# Sus scrofa ZNRD2 – Sjoegren syndrome/scleroderma autoantigen 1 isoform 1

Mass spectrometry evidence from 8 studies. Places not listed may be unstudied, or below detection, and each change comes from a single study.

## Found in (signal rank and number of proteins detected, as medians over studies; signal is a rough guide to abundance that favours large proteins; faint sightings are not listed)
* pancreatic ductal organoids	#1600 of 8300 (1 study)
* oocytes	#1000 of 1700 (1 study)
* pancreas	#2400 of 6500 (2 studies, 1600 to 3300)
* lung	#2400 of 4600 (1 study)
* cerebral cortex	#2700 of 4600 (1 study)
* heart left ventricle	#2400 of 3500 (1 study)

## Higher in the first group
* 6 months vs 0 months old, large-body Lijiang pigs [longissimus dorsi muscle of large-body Lijiang pigs]: 2x (n=3)